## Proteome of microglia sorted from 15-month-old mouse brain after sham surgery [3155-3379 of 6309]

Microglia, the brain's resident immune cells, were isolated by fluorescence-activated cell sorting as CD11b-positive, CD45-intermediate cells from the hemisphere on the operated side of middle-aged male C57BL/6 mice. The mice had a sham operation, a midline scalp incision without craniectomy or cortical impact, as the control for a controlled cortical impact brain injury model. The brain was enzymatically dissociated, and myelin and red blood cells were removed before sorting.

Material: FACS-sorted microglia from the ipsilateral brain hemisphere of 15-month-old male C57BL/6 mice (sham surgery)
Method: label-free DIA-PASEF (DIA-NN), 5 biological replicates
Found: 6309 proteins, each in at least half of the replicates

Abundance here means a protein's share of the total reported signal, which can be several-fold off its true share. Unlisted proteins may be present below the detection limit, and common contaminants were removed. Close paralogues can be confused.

symbol,protein_id,name,abundance (ppm),seen_in
Wdfy4,E9Q2M9,WD repeat- and FYVE domain-containing protein 4,39,5/5
Scaf1,Q5U4C3,"Splicing factor, arginine/serine-rich 19",39,5/5
Babam2,Q8K3W0,BRISC and BRCA1-A complex member 2,39,5/5
Ndufv3,Q3U422,NADH:ubiquinone oxidoreductase core subunit V3,39,5/5
Ing3,Q8VEK6,Inhibitor of growth protein 3,39,5/5
Tgfb1,P04202,Transforming growth factor beta-1 proprotein,39,5/5
Capn2,O08529,Calpain-2 catalytic subunit,39,5/5
Bcl9,Q9D219,B-cell CLL/lymphoma 9 protein,39,5/5
Rrp9,Q91WM3,U3 small nucleolar RNA-interacting protein 2,39,5/5
Scrn2,Q8VCA8,Secernin-2,39,5/5
Pum2,Q80U58,Pumilio homolog 2,39,5/5
Jak1,P52332,Tyrosine-protein kinase JAK1,39,5/5
Wdr33,Q8K4P0,pre-mRNA 3' end processing protein WDR33,39,5/5
App,P12023,Amyloid-beta precursor protein,39,5/5
Dera,Q91YP3,Deoxyribose-phosphate aldolase,39,5/5
Ubash3b,Q8BGG7,Ubiquitin-associated and SH3 domain-containing protein B,39,5/5
Psmb5,O55234,Proteasome subunit beta type-5,39,5/5
H2-Aa,P14434,"H-2 class II histocompatibility antigen, A-B alpha chain",39,5/5
Pou2f1,P25425,"POU domain, class 2, transcription factor 1",39,5/5
Klc2,O88448,Kinesin light chain 2,39,5/5
Cryzl2,Q3UNZ8,Quinone oxidoreductase-like protein 2,39,5/5
Arvcf,P98203,Splicing regulator ARVCF,39,4/5
Spryd7,Q3TFQ1,SPRY domain-containing protein 7,39,5/5
Abhd15,Q5F2F2,Protein ABHD15,39,5/5
Nup188,Q6ZQH8,Nucleoporin NUP188,39,5/5
B3gat3,P58158,Galactosylgalactosylxylosylprotein 3-beta-glucuronosyltransferase 3,39,5/5
Acox1,Q9R0H0,Peroxisomal acyl-coenzyme A oxidase 1,39,5/5
B4galt1,P15535,"Beta-1,4-galactosyltransferase 1",39,5/5
Xdh,Q00519,Xanthine dehydrogenase/oxidase,38,5/5
Stat6,P52633,Signal transducer and transcription activator 6,38,5/5
Chchd6,Q91VN4,MICOS complex subunit Mic25,38,5/5
Extl3,Q9WVL6,Exostosin-like 3,38,5/5
Ccdc9,Q8VC31,Coiled-coil domain-containing protein 9,38,5/5
Epb41,P48193,Protein 4.1,38,5/5
Stab1,Q8R4Y4,Stabilin-1,38,5/5
Cnot8,Q9D8X5,CCR4-NOT transcription complex subunit 8,38,5/5
Washc4,Q3UMB9,WASH complex subunit 4,38,5/5
Spryd4,Q91WK1,SPRY domain-containing protein 4,38,5/5
H6pd,Q8CFX1,GDH/6PGL endoplasmic bifunctional protein,38,5/5
Cdc16,Q8R349,Cell division cycle protein 16 homolog,38,5/5
Wdr11,Q8K1X1,WD repeat-containing protein 11,38,5/5
Map4k4,P97820,Mitogen-activated protein kinase kinase kinase kinase 4,38,5/5
Rabif,Q91X96,Guanine nucleotide exchange factor MSS4,38,5/5
Lin7a,Q8JZS0,Protein lin-7 homolog A,38,5/5
Vps45,P97390,Vacuolar protein sorting-associated protein 45,38,5/5
Med4,Q9CQA5,Mediator of RNA polymerase II transcription subunit 4,38,5/5
Itpr2,Q9Z329,"Inositol 1,4,5-trisphosphate-gated calcium channel ITPR2",38,5/5
Vps26c,O35075,Vacuolar protein sorting-associated protein 26C,38,5/5
Arih1,Q9Z1K5,E3 ubiquitin-protein ligase ARIH1,38,5/5
Sez6l2,Q4V9Z5,Seizure 6-like protein 2,38,5/5
Mapt,P10637,Microtubule-associated protein tau,38,5/5
Rigi,Q6Q899,Antiviral innate immune response receptor RIG-I,38,5/5
Map2k6,P70236,Dual specificity mitogen-activated protein kinase kinase 6,38,5/5
Ubap1,Q8BH48,Ubiquitin-associated protein 1,38,5/5
Ube2d1,P61080,Ubiquitin-conjugating enzyme E2 D1,38,5/5
Sigmar1,O55242,Sigma non-opioid intracellular receptor 1,38,5/5
Flot1,O08917,Flotillin-1,38,5/5
Sccpdh,Q8R127,Saccharopine dehydrogenase-like oxidoreductase,38,5/5
Rhoc,Q62159,Rho-related GTP-binding protein RhoC,38,5/5
Rbx1,P62878,E3 ubiquitin-protein ligase RBX1,38,5/5
Pum3,Q8BKS9,Pumilio homolog 3,38,5/5
Rab3d,P35276,Ras-related protein Rab-3D,38,5/5
Mob4,Q6PEB6,MOB-like protein phocein,38,5/5
Atf1,P81269,Cyclic AMP-dependent transcription factor ATF-1,38,5/5
Extl2,Q9ES89,Exostosin-like 2,38,5/5
Jund,P15066,Transcription factor JunD,38,5/5
Grsf1,Q8C5Q4,G-rich sequence factor 1,38,5/5
Cdk5rap3,Q99LM2,CDK5 regulatory subunit-associated protein 3,38,5/5
H2-K1,P01901,"H-2 class I histocompatibility antigen, K-B alpha chain",38,5/5
Rfc2,Q9WUK4,Replication factor C subunit 2,38,5/5
Hmgn3,Q9DCB1,High mobility group nucleosome-binding domain-containing protein 3,38,5/5
Nherf2,Q9JHL1,Na(+)/H(+) exchange regulatory cofactor NHE-RF2,38,5/5
Slk,O54988,STE20-like serine/threonine-protein kinase,38,5/5
Rfk,Q8CFV9,Riboflavin kinase,38,5/5
Arfgef2,A2A5R2,Brefeldin A-inhibited guanine nucleotide-exchange protein 2,38,5/5
Cbln2,Q8BGU2,Cerebellin-2,38,5/5
Vps72,Q62481,Vacuolar protein sorting-associated protein 72 homolog,38,5/5
Sec63,Q8VHE0,Translocation protein SEC63 homolog,38,5/5
Mtfr1l,Q9CWE0,Mitochondrial fission regulator 1-like,37,5/5
Atg4b,Q8BGE6,Cysteine protease ATG4B,37,5/5
Ndufaf4,Q9D1H6,NADH dehydrogenase [ubiquinone] 1 alpha subcomplex assembly factor 4,37,5/5
Borcs6,Q9D6W8,BLOC-1-related complex subunit 6,37,5/5
Pds5b,Q4VA53,Sister chromatid cohesion protein PDS5 homolog B,37,5/5
Ptges2,Q8BWM0,Prostaglandin E synthase 2,37,5/5
Mapre3,Q6PER3,Microtubule-associated protein RP/EB family member 3,37,5/5
Rin3,P59729,Ras and Rab interactor 3,37,5/5
Prune1,Q8BIW1,Exopolyphosphatase PRUNE1,37,5/5
Trmt6,Q8CE96,tRNA (adenine(58)-N(1))-methyltransferase non-catalytic subunit TRM6,37,5/5
Ptpra,P18052,Receptor-type tyrosine-protein phosphatase alpha,37,5/5
Fasn,P19096,Fatty acid synthase,37,5/5
Ubr4,A2AN08,E3 ubiquitin-protein ligase UBR4,37,5/5
Znf532,Q6NXK2,Zinc finger protein 532,37,5/5
Capn1,O35350,Calpain-1 catalytic subunit,37,5/5
Mcm3,P25206,DNA replication licensing factor MCM3,37,5/5
Ptpn23,Q6PB44,Tyrosine-protein phosphatase non-receptor type 23,37,5/5
Unk,Q8BL48,RING finger protein unkempt homolog,37,5/5
Rabgap1,A2AWA9,Rab GTPase-activating protein 1,37,5/5
Rxrb,P28704,Retinoic acid receptor RXR-beta,37,5/5
Prpf38b,Q80SY5,Pre-mRNA-splicing factor 38B,37,5/5
Gart,Q64737,Trifunctional purine biosynthetic protein adenosine-3,37,5/5
Cd63,P41731,CD63 antigen,37,5/5
Gk,Q64516,Glycerol kinase,37,5/5
Snap91,Q61548,Clathrin coat assembly protein AP180,37,5/5
Nfrkb,Q6PIJ4,Nuclear factor related to kappa-B-binding protein,37,5/5
Pold1,P52431,DNA polymerase delta catalytic subunit,37,5/5
Arpp19,P56212,cAMP-regulated phosphoprotein 19,37,5/5
Hdhd5,Q91WM2,Haloacid dehalogenase-like hydrolase domain-containing 5,37,5/5
Dennd4a,E9Q8V6,DENN domain containing 4A,37,5/5
Yme1l1,O88967,ATP-dependent zinc metalloprotease YME1L1,37,5/5
Rmdn3,Q3UJU9,Regulator of microtubule dynamics protein 3,37,5/5
Tifab,Q8JZM6,TRAF-interacting protein with FHA domain-containing protein B,37,5/5
Paox,Q8C0L6,Peroxisomal N(1)-acetyl-spermine/spermidine oxidase,37,5/5
Becn1,O88597,Beclin-1,37,5/5
Spock2,Q9ER58,Testican-2,37,5/5
Spart,Q8R1X6,Spartin,37,5/5
Acat2,Q8CAY6,"Acetyl-CoA acetyltransferase, cytosolic",37,5/5
Slc4a4,O88343,Electrogenic sodium bicarbonate cotransporter 1,37,5/5
Emc3,Q99KI3,ER membrane protein complex subunit 3,37,5/5
Cbx8,Q9QXV1,Chromobox protein homolog 8,37,5/5
Ddx47,Q9CWX9,Probable ATP-dependent RNA helicase DDX47,37,5/5
Med15,Q924H2,Mediator of RNA polymerase II transcription subunit 15,37,5/5
Ada,P03958,Adenosine deaminase,37,5/5
Agpat3,Q9D517,1-acyl-sn-glycerol-3-phosphate acyltransferase gamma,37,5/5
Mospd2,Q9CWP6,Motile sperm domain-containing protein 2,37,5/5
Fam114a2,Q8VE88,Protein FAM114A2,37,5/5
Ankle2,Q6P1H6,Ankyrin repeat and LEM domain-containing protein 2,37,5/5
Clybl,Q8R4N0,"Citramalyl-CoA lyase, mitochondrial",37,5/5
Sacs,Q9JLC8,Sacsin,37,4/5
Naa15,Q80UM3,"N-alpha-acetyltransferase 15, NatA auxiliary subunit",37,5/5
Riox2,Q8CD15,Ribosomal oxygenase 2,37,5/5
Rcn1,Q05186,Reticulocalbin-1,37,5/5
Gpaa1,Q9WTK3,GPI-anchor transamidase component GPAA1,37,5/5
Unc119b,Q8C4B4,Protein unc-119 homolog B,37,5/5
Fnbp4,Q6ZQ03,Formin-binding protein 4,37,5/5
Drg1,P32233,Developmentally-regulated GTP-binding protein 1,37,5/5
Dnajb2,Q9QYI5,DnaJ homolog subfamily B member 2,37,5/5
Klc4,Q9DBS5,Kinesin light chain 4,37,5/5
Lair1,Q8BG84,Leukocyte-associated immunoglobulin-like receptor 1,37,5/5
Niban2,Q8R1F1,Protein Niban 2,36,5/5
Bst2,Q8R2Q8,Bone marrow stromal antigen 2,36,5/5
Mcu,Q3UMR5,"Calcium uniporter protein, mitochondrial",36,5/5
Tox4,Q8BU11,TOX high mobility group box family member 4,36,5/5
Pcbd2,Q9CZL5,Pterin-4-alpha-carbinolamine dehydratase 2,36,5/5
Atp6v0a2,P15920,V-type proton ATPase 116 kDa subunit a 2,36,5/5
Fdx1,P46656,"Adrenodoxin, mitochondrial",36,5/5
Mcrip1,Q3UGS4,Mapk-regulated corepressor-interacting protein 1,36,5/5
Carm1,Q9WVG6,Histone-arginine methyltransferase CARM1,36,5/5
Slc38a10,Q5I012,Solute carrier family 38 member 10,36,5/5
Crebbp,P45481,Histone lysine acetyltransferase CREBBP,36,5/5
Itgb3,O54890,Integrin beta-3,36,5/5
Fn3krp,Q8K274,Ketosamine-3-kinase,36,5/5
Vwa8,Q8CC88,von Willebrand factor A domain-containing protein 8,36,5/5
Tanc2,A2A690,Protein TANC2,36,5/5
Ermn,Q5EBJ4,Ermin,36,5/5
Ppp1r9a,H3BJD0,"Protein phosphatase 1, regulatory subunit 9A",36,5/5
Nvl,Q9DBY8,Nuclear valosin-containing protein-like,36,5/5
Itsn1,Q9Z0R4,Intersectin-1,36,5/5
Mrpl45,Q9D0Q7,Large ribosomal subunit protein mL45,36,5/5
Spin1,Q61142,Spindlin-1,36,5/5
RO60,O08848,RNA-binding protein Ro60,36,5/5
Kdm3b,Q6ZPY7,Lysine-specific demethylase 3B,36,5/5
Smarcal1,Q8BJL0,SWI/SNF-related matrix-associated actin-dependent regulator of chromatin subfamily A-like protein 1,36,5/5
Cd47,Q61735,Leukocyte surface antigen CD47,36,5/5
Rab3a,P63011,Ras-related protein Rab-3A,36,5/5
Naa10,Q9QY36,N-alpha-acetyltransferase 10,36,5/5
Reep3,Q99KK1,Receptor expression-enhancing protein 3,36,5/5
Zkscan3,Q91VW9,Zinc finger protein with KRAB and SCAN domains 3,36,5/5
Snx4,Q91YJ2,Sorting nexin-4,36,5/5
Clec7a,Q6QLQ4,C-type lectin domain family 7 member A,36,5/5
Metap1,Q8BP48,Methionine aminopeptidase 1,36,5/5
Stx16,Q8BVI5,Syntaxin-16,36,5/5
Mtcp1,Q60945,Protein p13 MTCP-1,36,5/5
S100a1,P56565,Protein S100-A1,36,5/5
Necap1,Q9CR95,Adaptin ear-binding coat-associated protein 1,36,5/5
Irak4,Q8R4K2,Interleukin-1 receptor-associated kinase 4,36,5/5
Prnp,P04925,Major prion protein,36,5/5
Prkrip1,Q9CWV6,PRKR-interacting protein 1,36,5/5
Polr3f,Q921X6,DNA-directed RNA polymerase III subunit RPC6,36,5/5
Os9,Q8K2C7,Protein OS-9,36,5/5
Ampd2,Q9DBT5,AMP deaminase 2,36,5/5
Syf2,Q9D198,Pre-mRNA-splicing factor SYF2,36,5/5
Aspscr1,Q8VBT9,Tether containing UBX domain for GLUT4,36,5/5
Vps13c,Q8BX70,Intermembrane lipid transfer protein VPS13C,36,5/5
Cmtr1,Q9DBC3,Cap-specific mRNA (nucleoside-2'-O-)-methyltransferase 1,36,5/5
Cul4b,A2A432,Cullin-4B,36,5/5
Rgs7,O54829,Regulator of G-protein signaling 7,36,5/5
Cul3,Q9JLV5,Cullin-3,36,5/5
Clu,Q06890,Clusterin,36,5/5
Mrpl39,Q9JKF7,Large ribosomal subunit protein mL39,36,5/5
Cnot2,Q8C5L3,CCR4-NOT transcription complex subunit 2,36,5/5
Cpt1a,P97742,"Carnitine O-palmitoyltransferase 1, liver isoform",36,5/5
Dnaja3,Q99M87,"DnaJ homolog subfamily A member 3, mitochondrial",36,5/5
Tomm20,Q9DCC8,Mitochondrial import receptor subunit TOM20 homolog,36,5/5
Cebpg,P53568,CCAAT/enhancer-binding protein gamma,36,5/5
Endog,O08600,"Endonuclease G, mitochondrial",36,5/5
Aamdc,Q8R0P4,Mth938 domain-containing protein,35,5/5
Msh6,P54276,DNA mismatch repair protein Msh6,35,5/5
Ppp1r12c,Q3UMT1,Protein phosphatase 1 regulatory subunit 12C,35,5/5
Arhgap5,P97393,Rho GTPase-activating protein 5,35,5/5
Prdm2,A2A7B5,PR domain zinc finger protein 2,35,5/5
Ccdc25,Q78PG9,Coiled-coil domain-containing protein 25,35,5/5
Tle4,Q62441,Transducin-like enhancer protein 4,35,5/5
Exoc4,O35382,Exocyst complex component 4,35,5/5
Plbd1,Q8VCI0,Phospholipase B-like 1,35,5/5
Cir1,Q9DA19,Corepressor interacting with RBPJ 1,35,4/5
Ap3m1,Q9JKC8,AP-3 complex subunit mu-1,35,5/5
Oga,Q9EQQ9,Protein O-GlcNAcase,35,5/5
Rrp1,P56183,Ribosomal RNA processing protein 1 homolog A,35,5/5
Uchl1,Q9R0P9,Ubiquitin carboxyl-terminal hydrolase isozyme L1,35,5/5
Eif4e2,Q8BMB3,Eukaryotic translation initiation factor 4E type 2,35,5/5
Bltp3a,B2KF50,Bridge-like lipid transfer protein family member 3A,35,5/5
Phc3,Q8CHP6,Polyhomeotic-like protein 3,35,5/5
Cfap20,Q8BTU1,Cilia- and flagella-associated protein 20,35,5/5
Zfpl1,Q9DB43,Zinc finger protein-like 1,35,5/5
Mllt1,Q9ERL0,Btk-PH-domain binding protein,35,5/5
Zc3hav1,D3Z5I1,,35,5/5
Supt4h1a/Supt4h1b,P63271,Transcription elongation factor SPT4-A,35,5/5
Mdm1,Q9D067,Nuclear protein MDM1,35,5/5
Sap30bp,Q02614,SAP30-binding protein,35,5/5
Pias1,O88907,E3 SUMO-protein ligase PIAS1,35,5/5
Ggh,Q9Z0L8,Gamma-glutamyl hydrolase,35,5/5
Paxbp1,P58501,PAX3- and PAX7-binding protein 1,35,5/5
Pdcl,Q9DBX2,Phosducin-like protein,35,5/5
Bmi1,P25916,Polycomb complex protein BMI-1,35,5/5
Btaf1,E9QAE3,B-TFIID TATA-box binding protein associated factor 1,35,5/5